Dynactin subunit 2 (dctn2) in Danio rerio [Q7T3H1]

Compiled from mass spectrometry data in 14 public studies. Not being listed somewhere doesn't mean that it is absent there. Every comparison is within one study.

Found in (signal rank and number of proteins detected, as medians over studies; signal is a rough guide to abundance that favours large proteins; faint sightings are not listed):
- retina	no. 30 of 1300 (1 study)
- brain	no. 57 of 800 (1 study)
- larval trunk	no. 440 of 5700 (1 study)
- ventricle	no. 690 of 5000 (1 study)
- eye	no. 550 of 2700 (1 study)
- PAC2 cells	no. 950 of 6400 (1 study)
- liver	no. 880 of 5200 (1 study)
- atrium	no. 900 of 5300 (1 study)
- larva	no. 1100 of 6000 (1 study)
- endothelial cells	no. 820 of 2000 (1 study)
- embryo	no. 1300 of 3800 (3 studies, 780 to 2200)
- heart	no. 760 of 1200 (1 study)
- sperm	no. 1900 of 4700 (1 study)